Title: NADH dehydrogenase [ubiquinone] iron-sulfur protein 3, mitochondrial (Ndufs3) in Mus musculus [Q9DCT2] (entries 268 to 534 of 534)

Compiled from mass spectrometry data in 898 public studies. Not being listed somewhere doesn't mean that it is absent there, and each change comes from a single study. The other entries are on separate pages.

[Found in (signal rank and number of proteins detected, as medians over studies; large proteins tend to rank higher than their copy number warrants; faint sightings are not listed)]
  AML12 cells	rank 1300 of 4100 (3 studies, 1100 to 1400)
  embryonic stem cells	rank 1500 of 5000 (24 studies, middle half 1200 to 2100)
  hippocampal graft (Homo sapiens with Mus musculus)	rank 1900 of 7600 (1 study)
  immortalized bone marrow-derived macrophages	rank 1500 of 5100 (3 studies, 570 to 1700)
  liver endothelial cells	rank 1400 of 4100 (1 study)
  Pfa1 cells	rank 1400 of 4100 (1 study)
  liver sinusoidal endothelial cells	rank 1800 of 6500 (1 study)
  small mesenteric artery	rank 730 of 1100 (1 study)
  tenocytes	rank 1800 of 6200 (1 study)
  Hoxb8-derived neutrophils	rank 1400 of 3900 (1 study)
  pre-B cells	rank 1200 of 3000 (2 studies, 1000 to 1500)
  retinal progenitor cells	rank 1600 of 4700 (1 study)
  naive CD8+ T cells	rank 1600 of 4700 (2 studies, 1500 to 1600)
  glomerular endothelial cells	rank 1400 of 4000 (1 study)
  back skin dermis	rank 1000 of 1900 (1 study)
  colonic mucus	rank 900 of 1500 (1 study)
  granulosa cells	rank 1300 of 3200 (1 study)
  abscess interface (Mus musculus with Staphylococcus aureus)	rank 1100 of 2200 (1 study)
  oocytes and preimplantation embryos	rank 1200 of 2600 (1 study)
  pericytes	rank 1700 of 5000 (1 study)
  tail tendon	rank 1100 of 2300 (1 study)
  kidney medullary cells	rank 1500 of 4200 (1 study)
  lacrimal gland	rank 920 of 1500 (1 study)
  Pfa1 embryonic fibroblasts	rank 1100 of 1900 (1 study)
  peritoneal mast cells	rank 1700 of 4700 (1 study)
  cortical astrocytes	rank 1600 of 3900 (2 studies, 780 to 2400)
  peritoneal exudate cells	rank 1800 of 4700 (1 study)
  E0771 cells	rank 2000 of 6000 (1 study)
  RAW264.7 cells (Mus musculus with Streptococcus suis)	rank 1400 of 2800 (1 study)
  B16 cells	rank 2000 of 5600 (1 study)
  MutuDC cells	rank 2100 of 6400 (1 study)
  pulmonary artery smooth muscle cells	rank 1200 of 2200 (1 study)
  podocytes	rank 2000 of 5500 (2 studies, 1100 to 2800)
  cardiac endothelial cells	rank 1200 of 2100 (1 study)
  intestinal crypts	rank 1600 of 3800 (2 studies, 680 to 2600)
  bone marrow monocytes	rank 1700 of 4100 (1 study)
  lung fibroblasts	rank 2300 of 7100 (1 study)
  macrophages	rank 2000 of 5500 (2 studies, 1700 to 2400)
  kidney abscess (Mus musculus with Staphylococcus aureus)	rank 1300 of 2100 (1 study)
  N9 microglia	rank 2200 of 6300 (1 study)
  KPK cells	rank 1700 of 3700 (1 study)
  ML-1 cells	rank 2400 of 7000 (1 study)
  B16-F10 cells	rank 2400 of 7400 (1 study)
  bone marrow neutrophils	rank 1800 of 4000 (3 studies, 1600 to 2800)
  NIH-3T3 cells	rank 2200 of 5800 (4 studies, 1900 to 2500)
  alveolar type 2 cells	rank 1800 of 3700 (1 study)
  lymph node T cells	rank 2500 of 7000 (1 study)
  lung neutrophils	rank 1900 of 4000 (2 studies, 1300 to 2500)
  lens	rank 1700 of 3100 (2 studies, 1400 to 2100)
  CT26 cells	rank 1400 of 2100 (1 study)
  LLC cells	rank 2300 of 5500 (1 study)
  preCFU-E bone marrow progenitors	rank 2100 of 4400 (1 study)
  pancreatic cancer organoids	rank 2300 of 5100 (1 study)
  CLU177 cells	rank 2100 of 4100 (1 study)
  activated splenocytes	rank 2300 of 5000 (1 study)
  NSC-34 cells	rank 2600 of 6300 (1 study)
  midbrain	rank 2400 of 5100 (1 study)
  blood basophils	rank 2100 of 3700 (1 study)
  lineage-negative bone marrow cells	rank 2200 of 4000 (1 study)
  pluripotent stem cells	rank 2900 of 7000 (1 study)
  Th17 cells	rank 2400 of 4600 (2 studies, 1300 to 3500)
  MH22a cells	rank 2800 of 6300 (1 study)
  induced regulatory T cells	rank 2300 of 3800 (1 study)
  embryo head	rank 3200 of 7400 (1 study)
  preMegE bone marrow progenitors	rank 2500 of 4200 (1 study)
  Th2 cells	rank 3300 of 7200 (2 studies, 3100 to 3500)
  cancer-associated fibroblasts	rank 3400 of 5500 (1 study)

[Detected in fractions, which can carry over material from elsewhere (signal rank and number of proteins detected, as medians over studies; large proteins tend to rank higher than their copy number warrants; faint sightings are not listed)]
  brain and spinal cord, myelin	rank 78 of 4400 (1 study)
  kidney tubular epithelial cells, mitochondria	rank 47 of 1400 (1 study)
  heart, integral membranes	rank 53 of 1100 (1 study)
  striatum, synaptosomes	rank 150 of 7800 (1 study)
  prefrontal cortex, synaptic membranes	rank 110 of 3100 (1 study)
  cerebral cortex, synaptosomes	rank 150 of 6400 (2 studies, 150 to 160)
  heart, membranes	rank 130 of 3800 (2 studies, 99 to 150)
  brain, mitochondria	rank 110 of 2400 (3 studies, 31 to 180)
  hippocampus, P2 membrane fraction	rank 120 of 2900 (1 study)
  skeletal muscle, mitochondria	rank 59 of 580 (3 studies, 39 to 94)
  heart, mitochondria	rank 74 of 890 (16 studies, middle half 56 to 89)
  hippocampus, synaptosomes	rank 160 of 3900 (6 studies, 100 to 300)
  kidney, mitochondria	rank 100 of 1600 (1 study)
  striatum, synaptic mitochondria	rank 86 of 1000 (1 study)
  kidney, integral membranes	rank 130 of 1700 (1 study)
  skeletal muscle, soluble fraction	rank 180 of 3100 (1 study)
  hippocampus, synaptic membranes	rank 180 of 2900 (1 study)
  skeletal muscle, integral membranes	rank 110 of 1100 (1 study)
  cerebellum, synaptic membranes	rank 190 of 3000 (1 study)
  inferior colliculus, synaptosome-enriched P2 fraction	rank 240 of 4700 (1 study)
  skeletal muscle, myofibrillar fraction	rank 120 of 1100 (1 study)
  heart left ventricle, soluble fraction	rank 240 of 3800 (1 study)
  striatum, synaptic membranes	rank 210 of 2700 (2 studies, 100 to 320)
  striatum, extracellular vesicles	rank 120 of 790 (1 study)
  brown adipocytes, mitochondria	rank 240 of 3200 (1 study)
  skeletal muscle, insoluble fraction	rank 180 of 1800 (1 study)
  synaptosomes	rank 220 of 2300 (2 studies, 190 to 240)
  kidney, extracted fraction	rank 220 of 2300 (1 study)
  bone marrow, membranes	rank 430 of 8500 (1 study)
  neocortex, polysomes	rank 210 of 2000 (1 study)
  brain microvessels, microvascular fragments	rank 460 of 9100 (1 study)
  forebrain, integral membranes	rank 210 of 1900 (1 study)
  intestinal organoids, mitochondria	rank 250 of 2700 (1 study)
  brown adipose tissue, mitochondria	rank 160 of 1100 (7 studies, 70 to 190)
  retina, membranes	rank 320 of 4200 (1 study)
  gastrocnemius muscle, soluble fraction	rank 330 of 4300 (1 study)
  heart, decellularized extracellular matrix	rank 280 of 2600 (1 study)
  brain, myelin	rank 220 of 1600 (1 study)
  liver, cytoplasm	rank 450 of 6600 (1 study)
  T-cell blasts, T-cell immunological synaptosomes	rank 330 of 3300 (1 study)
  kidney, nuclear extract	rank 490 of 7200 (1 study)
  retina photoreceptor segments, photoreceptor segments	rank 320 of 3000 (1 study)
  striatum synaptosomes, synaptosomes	rank 300 of 2500 (1 study)
  adipocytes, extracellular vesicles	rank 260 of 1800 (1 study)
  brain, synaptic vesicles	rank 360 of 3100 (1 study)
  liver, mitochondria	rank 280 of 1800 (8 studies, middle half 250 to 430)
  brain, synaptoneurosomes	rank 420 of 4300 (1 study)
  spinal cord, insoluble fraction	rank 400 of 3800 (1 study)
  C2C12 cells, nucleus	rank 500 of 5800 (1 study)
  urinary bladder, integral membranes	rank 280 of 1800 (1 study)
  cerebellar neurons, axons	rank 220 of 1100 (1 study)
  neocortex, 80S ribosomes	rank 320 of 2200 (1 study)
  spleen, integral membranes	rank 320 of 2200 (1 study)
  intestine, integral membranes	rank 300 of 1900 (1 study)
  cortical neuron soma, soma	rank 520 of 5800 (1 study)
  cerebral cortex, synaptic membranes	rank 230 of 1100 (1 study)
  frontal cortex, synaptosomes	rank 390 of 3000 (1 study)
  liver, membranes	rank 420 of 3500 (1 study)
  brain, amyloid plaques	rank 180 of 610 (1 study)
  hippocampus, FACS-sorted mossy fiber synaptosomes	rank 370 of 2400 (1 study)
  brain, synaptosomes	rank 330 of 1800 (1 study)
  cortical neurons, axons	rank 270 of 1100 (1 study)
  brain, membranes	rank 540 of 3900 (3 studies, 160 to 690)
  sciatic nerve, myelin	rank 280 of 1000 (1 study)
  cortical neuron neurites, neurites	rank 610 of 4500 (1 study)
  macrophages, ribosomes	rank 350 of 1400 (1 study)
  lung, integral membranes	rank 440 of 2200 (1 study)
  cerebral cortex, cytosol	rank 860 of 8200 (1 study)
  splenic dendritic cells, intracellular compartment	rank 400 of 1500 (1 study)
  tail tendon, soluble fraction	rank 530 of 2600 (1 study)
  cerebral cortex, synaptoneurosomes	rank 800 of 5500 (2 studies, 210 to 1400)
  liver, nuclear extract	rank 910 of 6500 (1 study)
  embryonic stem cells, nucleus	rank 950 of 6700 (1 study)
  primary hepatocytes, insoluble fraction	rank 540 of 2200 (1 study)
  embryonic fibroblasts, membranes	rank 750 of 3700 (1 study)
  GT1-7 cells, light organelle pellet	rank 800 of 3500 (1 study)
  gonadal white adipocytes, culture medium	rank 1200 of 6900 (1 study)
  pancreas, soluble fraction	rank 910 of 4000 (1 study)
  lung, nuclear extract	rank 1300 of 7400 (1 study)
  T-cell blasts, exosomes	rank 860 of 3100 (1 study)
  brain, nucleus	rank 860 of 3100 (1 study)
  C2C12 cells, cytoplasm	rank 1400 of 6900 (1 study)
  mesothelial cells, membranes	rank 1300 of 6000 (1 study)
  hepatic stellate cells, membranes	rank 1000 of 3900 (1 study)
  stem cells, chromatin	rank 1200 of 4600 (1 study)
  small intestinal epithelial cells, membranes	rank 1500 of 6400 (1 study)

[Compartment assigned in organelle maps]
  mitochondrion	cortical neurons, primary neurons, liver, E14TG2a cells, RAW264.7 cells

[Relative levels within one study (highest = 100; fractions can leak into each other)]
  heart mitochondria 100, brown adipose tissue mitochondria 33, kidney mitochondria 27, liver mitochondria 18
  kidney 100, brain 73, liver 44
  kidney 100, lung 19, spleen 7, thymus 7
  kidney 100, brain 60, liver 56
  heart 100, skeletal muscle 30, kidney 27, brain 21, down to spleen 3
  dorsal spinal cord 100, dorsal root ganglion 33, sciatic nerve 29, paw skin 19
  fractions of neural stem cells: nucleus 100, whole 92, cytosol 44
  retina 100, cone photoreceptors 97, rod photoreceptors 13
  fractions of 4T1 cells: motile vesicles 100, blebbisomes 68, 2800 g pellet 59, large extracellular vesicles 12, down to small extracellular vesicles 1

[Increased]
  4 weeks vs 1 week of age [brain of C57BL/6J mice]: 2.6-fold (n=9)
  Zbed6 knockout vs wild type [C2C12 mouse myoblast cells]: 1.9-fold
  CYLD-deficient vs wild-type, day 3 of reprogramming [mouse embryonic fibroblasts and early iPSC colonies during reprogramming with Yamanaka factors]: 1.6-fold (n=3)
  CYLD-deficient vs wild-type, day 4 of reprogramming [mouse embryonic fibroblasts and early iPSC colonies during reprogramming with Yamanaka factors]: 1.9-fold (n=3)
  Lonp1 siRNA knockdown (48 h) vs non-targeting siRNA [immortalized mouse embryonic fibroblasts]: 3.7-fold (n=3)
  Clpp knockout plus Lonp1 knockdown vs control [immortalized mouse embryonic fibroblasts]: 4.1-fold (n=3)
  Lonp1 siRNA knockdown vs non-targeting siRNA, both in Clpp knockout cells [immortalized mouse embryonic fibroblasts]: 4.6-fold (n=3)
  4 weeks vs 1 week of age [kidney of C57BL/6J mice]: 3.2-fold (n=10)
  DEN-induced tumor vs saline-treated liver [mitochondria isolated from liver of adult C3H/HeJ mice]: 1.9-fold (n=8)
  DEN-induced tumor vs nontumor tissue of DEN-treated mice [mitochondria isolated from liver of adult C3H/HeJ mice]: 1.7-fold (n=9)
  liver-specific Lonp1 knockout vs wild type [liver of mice]: 1.6-fold (n=3)
  cycloheximide vs control [mouse NIH/3T3 fibroblasts]: 1.5-fold (n=4)
  24 h 2D culture of primary hepatocytes vs whole liver [primary hepatocytes isolated from liver of adult male C57BL/6NTac mice and 2D-cultured vs liver of adult male C57BL/6NTac mice]: 2.2-fold (n=8)
  cold (5 °C) vs thermoneutral (30 °C), 3 weeks [subcutaneous white adipose tissue of male C57BL/6J mice]: 3.7-fold (n=5)
  5% protein vs 20% protein diet, both high-carbohydrate, wild type [white adipose tissue of mice]: 2.2-fold (n=4)

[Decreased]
  obese vs lean mice, ultracentrifugation-isolated AdEVs [adipocyte-derived extracellular vesicles from epididymal white adipose tissue of male C57BL/6J mice, isolated by ultracentrifugation]: 2.7-fold (n=4)
  LPS + IL-4 stimulation vs naive [primary B cells from mouse lymph nodes, activated in culture]: 1.6-fold (n=3)
  anti-CD40 + IL-4 (40 h) vs naive [B cells purified from lymph nodes of adult C57BL/6 mice]: 1.6-fold (n=3)
  anti-IgM + IL-4 (40 h) vs naive [B cells purified from lymph nodes of adult C57BL/6 mice]: 1.6-fold (n=3)
  germline Ucp1 knockout vs wild type [brown adipose tissue of adult mice]: 2-fold (n=8)
  sorafenib vs DMSO [C2C12 mouse myotubes]: 2-fold (n=3)
  CD3/CD28 stimulation for 48 h vs not stimulated, Foxk1 knockout [CD8+ T cells from wild-type mice]: 1.5-fold (n=4)
  wild-type C. rodentium-attached cells (6 dpi) vs uninfected [EpCAM+ colonic epithelial cells sorted from distal colon of C57BL/6 mice]: 1.6-fold (n=3)
  CRM12 C. rodentium-attached cells (6 dpi) vs uninfected [EpCAM+ colonic epithelial cells sorted from distal colon of C57BL/6 mice]: 1.3-fold (n=3)
  Usp30 knockout vs wild type, IL-2 maintained [in vitro activated cytotoxic T lymphocytes from mouse, maintained in IL-2]: 3.8-fold (n=4)
  Usp30 knockout vs wild type, both restimulated with anti-CD3 for 4.5 h [in vitro activated cytotoxic T lymphocytes from mouse, maintained in IL-2]: 3.9-fold (n=4)
  Usp30 knockout vs wild type, both restimulated with anti-CD3 for 4.5 h plus cycloheximide [in vitro activated cytotoxic T lymphocytes from mouse, maintained in IL-2]: 4.8-fold (n=4)
  1.5 mM IMT (48 h) vs untreated control [mouse embryonic fibroblasts]: 1.8-fold (n=4)
  serum/LIF steady state vs 2iL ground state [mouse E14Tg2a embryonic stem cells]: 1.6-fold (n=3)
  RAPIDASH eluate vs sucrose cushion pellet [ribosome-associated proteins enriched by RAPIDASH from mouse E14 embryonic stem cells vs ribosome-containing sucrose cushion pellet from mouse E14 embryonic stem cells]: 1.6-fold (n=3)
  8 weeks high-fat diet vs 8 weeks regular chow [epididymal visceral white adipose tissue of mice]: 2-fold (n=5)
  4 weeks high-fat diet then 4 weeks chow vs 8 weeks regular chow [epididymal visceral white adipose tissue of mice]: 2-fold (n=5)
  Bud23 knockout (Mck-Cre) vs Cre-negative littermate control [hearts of 26-day-old Bud23 fl/fl mice]: 1.6-fold (n=3)
  Clpp knockout vs wild type [heart mitochondria isolated from 17-week-old mice]: 1.5-fold (n=3)
  Ssbp1 knockout vs control [ultrapure mitochondria isolated from hearts of 11-week-old mice]: 3.3-fold (n=5)
  Ssbp1 knockout vs control [ultrapure mitochondria isolated from hearts of 17-week-old mice]: 6.1-fold (n=5)
  heterozygous Chchd10 mutant knock-in vs wild type [heart tissue of mice]: 1.8-fold (n=4)
  Polrmt knockout vs control [Percoll-purified mitochondria from hearts of mice]: 3.5-fold (n=9)
  Tfam knockout vs control [Percoll-purified mitochondria from hearts of mice]: 6.4-fold (n=2)
  Mterf4 knockout vs control [Percoll-purified mitochondria from hearts of mice]: 7.7-fold (n=4)
  Lrpprc knockout vs control [Percoll-purified mitochondria from hearts of mice]: 1.8-fold (n=3); this study has 2 more such comparisons
  Slirp knockout vs wild type [Percoll-purified heart mitochondria of 12-week-old C57BL/6N mice]: 1.5-fold (n=5)
  Ant1 knockout vs wild type [hearts of C57BL/6J mice]: 1.5-fold (n=3)
  Barth syndrome model vs wild type, both given solvent [heart tissue of mice]: 2.4-fold (n=3)
  Taz knockout vs wild type, both on regular chow [heart of mice fed regular chow or nicotinamide riboside chow]: 2.5-fold (n=6)
  Rbm20 P635L knock-in vs wild type [NP-40 soluble fraction of left ventricles of 14-17 week old mice]: 1.6-fold (n=6)
  Rbm20 R636Q knock-in vs wild type [NP-40 soluble fraction of left ventricles of 14-17 week old mice]: 2.2-fold (n=6)
  cardiomyocyte Rhot1/2 knockout vs control, at 1 day of age [left ventricular heart tissue of mice with cardiomyocyte-selective Rhot1/2 deletion or controls]: 1.3-fold (n=6)
  cardiomyocyte Rhot1/2 knockout vs control, at 4 weeks of age [left ventricular heart tissue of mice with cardiomyocyte-selective Rhot1/2 deletion or controls]: 1.8-fold (n=6)
  LPS (24 h) vs untreated, in wild type cells [immortalized adult-derived mouse microglial (IMG) cells]: 1.5-fold (n=3)
  Pam3CSK4 (100 ng/mL, 6 h) vs untreated [immortalized bone-marrow-derived macrophages from mice]: 2.7-fold (n=3)
  Pam3CSK4 priming then transfected Kdo2-lipid A vs untreated [immortalized bone-marrow-derived macrophages from mice]: 1.8-fold (n=3)
  Pam3CSK4 priming then transfected lipid IVa vs untreated [immortalized bone-marrow-derived macrophages from mice]: 3.2-fold (n=3)
  wild-type Citrobacter rodentium infection vs uninfected [intestinal epithelial cells isolated from the colon of mice]: 1.5-fold (n=2)
  unilateral ureteral obstruction vs sham operation [kidney of adult mice]: 3.8-fold (n=5)
  Apc/Smad4 intestinal cancer cachexia vs wild-type littermates, males [liver of C57BL/6N-background mice]: 1.5-fold (n=2)
  SEKI melanoma xenograft cachexia vs tumour-free controls, males [liver of BALB/c nude mice]: 1.9-fold (n=2)
  IMT vs vehicle, both on a chow diet [liver tissue of adult male C57BL/6N mice on a chow diet]: 1.9-fold (n=3)
  IMT vs vehicle, both on a high-fat diet [liver tissue of adult male C57BL/6N mice on a high-fat diet]: 2.1-fold (n=3)
  IMT vs vehicle, both on a chow diet [ultrapure mitochondria isolated from liver of adult male C57BL/6N mice on a chow diet]: 1.8-fold (n=3)
  IMT vs vehicle, both on a high-fat diet [ultrapure mitochondria isolated from liver of adult male C57BL/6N mice on a high-fat diet]: 2.2-fold (n=3)
  advanced NASH (fibrotic) vs normal [liver of mice]: 1.5-fold (n=8)
  hepatocyte-specific Atg7 knockout vs control [cytoplasmic fraction of livers from 3-month-old C57BL/6 mice]: 1.6-fold
  Neisseria OMVs (50 µg/mL, 24 h) vs PBS [mouse macrophages in culture]: 2.2-fold (n=3)
  LPS (100 ng/ml, 24 h) vs untrained [macrophages differentiated in culture from mouse Hoxb8 progenitors with M-CSF]: 1.7-fold (n=4)
  IL-4 and IL-33 vs untreated [cultured primary mouse mast cells]: 1.5-fold (n=4)
  Mfn2 knockout vs control, at 8 weeks [YFP-high sorted Purkinje neurons of mice]: 1.7-fold (n=3)
  Pkp2 conditional knockout vs control [right ventricle of mice]: 2.3-fold (n=5)
  CAG-TFAM overexpression vs control [skeletal muscle of C57BL/6N mice]: 4.9-fold (n=4)
  high-fat diet vs control diet [visceral white adipose tissue of adult male C57BL/6 mice]: 1.6-fold (n=6)

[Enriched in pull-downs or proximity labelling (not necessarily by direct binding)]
  Twinkle-APEX2 vs empty vector [APEX2 proximity-labelling streptavidin pull-downs from mouse C2C12 myoblasts]: quantified only in Twinkle-APEX2 (n=3)
  Twinkle-K320E-APEX2 vs empty vector [APEX2 proximity-labelling streptavidin pull-downs from mouse C2C12 myoblasts]: quantified only in K320E-APEX2 (n=3)
  doxycycline-induced V2 complementation vs no doxycycline [BiCAP GFP-trap pull-downs of FAM134B1-Venus fragment complexes from C2C12 myotubes]: 3.8-fold (n=4)
  IFT140 pull-down vs GFP control pull-down, in Wdr35 knockout embryos [immunoprecipitates from E11.5 mouse embryos]: quantified only in KO IFT140 IP (n=6)
  ATG7(2) pull-down vs empty vector pull-down [anti-FLAG pull-downs from Atg7 knockout mouse embryonic fibroblasts]: 2.3-fold (n=3)
  HRP-coated E. coli phagosome labeling vs unlabeled E. coli control [phagosome lumen proximity-labeling pull-downs from immortalized mouse bone marrow-derived macrophages]: quantified only in HRP E. coli (n=3)
  photocatalyst CAT-S labeling vs no-catalyst control [streptavidin pull-downs of mitochondrial proximity-labeled proteins from dissociated kidney cells of healthy C57BL/6 mice]: 3.7-fold (n=3)
  BMAL1 pull-down vs IgG control, ZT4 [chromatin immunoprecipitates from formaldehyde-crosslinked lung of C57BL/6N mice]: quantified only in BMAL1 ZT4 (n=3)
  CLOCK pull-down vs IgG control, ZT4 [chromatin immunoprecipitates from formaldehyde-crosslinked lung of C57BL/6N mice]: quantified only in CLOCK ZT4 (n=3)
  SSBP1 antibody vs PABPC1 antibody [antibody-guided proximity-labeling pull-downs from mouse RAW264.7 macrophage cells]: 2.8-fold (n=3)

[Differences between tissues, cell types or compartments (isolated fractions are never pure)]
  MoVes vs small EVs [extracellular vesicles from mouse 4T1 breast cancer cells]: 190-fold higher (n=3)
  MoVes vs large EVs [extracellular vesicles from mouse 4T1 breast cancer cells]: 6.7-fold higher (n=3)
  abscess interface vs cortex, 10 days post infection [Mus musculus]: 9.8-fold lower (n=2)
  isolated brain endothelial cells vs full brain tissue [Mus musculus]: 1.6-fold lower (n=4)
  dorsal spinal cord vs dorsal root ganglia [Mus musculus]: 3.1-fold higher (n=6)
  heart vs brown adipose tissue [Mus musculus mitochondria]: 3.2-fold higher (n=5)
  crypt region (Paneth cell-enriched) vs smooth muscle [laser-capture microdissected regions of mouse small intestine]: 2.2-fold lower (n=3)
  kidney vs brain [Mus musculus]: 1.4-fold higher (n=2)
  kidney vs brain [Mus musculus]: 1.7-fold higher (n=2)
  kidney vs liver, ZT4 [Mus musculus nuclear extract]: 2.1-fold higher (n=3)
  kidney vs liver, ZT7 [Mus musculus nuclear extract]: 4.6-fold higher (n=3)
  kidney vs liver, ZT10 [Mus musculus nuclear extract]: 1.8-fold higher (n=3)
  abscess vs cortex, 4 days post infection [Mus musculus]: 3.2-fold lower (n=3)
  abscess vs cortex, 10 days post infection [Mus musculus]: 13-fold lower (n=2)
  liver vs heart [Mus musculus mitochondria]: 5.1-fold lower (n=5)
  liver vs brain [Mus musculus]: 1.6-fold lower (n=2)
  lung vs kidney [Mus musculus]: 5.8-fold lower (n=3)
  lung vs liver, ZT7 [Mus musculus nuclear extract]: 2.1-fold higher (n=3)
  lung vs liver, ZT10 [Mus musculus nuclear extract]: 2.4-fold lower (n=3)
  nucleus vs cytosol [mouse neural stem cells]: 2.1-fold higher (n=4)
  outer nuclear layer vs photoreceptor segments, in control mice [Mus musculus]: 12-fold lower (n=6)
  right atrium vs right ventricle [heart tissue of mice]: 1.6-fold lower (n=3)
  exosomes vs parental cell lysate [Mus musculus T-cell blasts]: 2.3-fold lower (n=3)
  exosomes vs parental cell lysate [Mus musculus T-cell blasts]: 1.7-fold lower (n=3)